Title: Methyltransferase type 11 domain-containing protein (LOC424014) in Gallus gallus

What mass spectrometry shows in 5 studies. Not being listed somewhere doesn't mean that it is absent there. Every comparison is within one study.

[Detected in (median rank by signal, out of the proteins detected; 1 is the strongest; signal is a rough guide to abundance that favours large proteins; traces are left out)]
- liver  #290 of 5300 (1 study)
- brain  #660 of 6300 (1 study)
- embryonic fibroblasts  #590 of 2300 (1 study)
- blood plasma  #340 of 660 (1 study)
- DT40 cells  #1000 of 4100 (1 study)

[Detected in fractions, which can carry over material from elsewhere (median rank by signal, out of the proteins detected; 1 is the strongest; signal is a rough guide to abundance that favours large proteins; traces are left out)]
- DT40 cells, chromatin  #1300 of 5700 (1 study)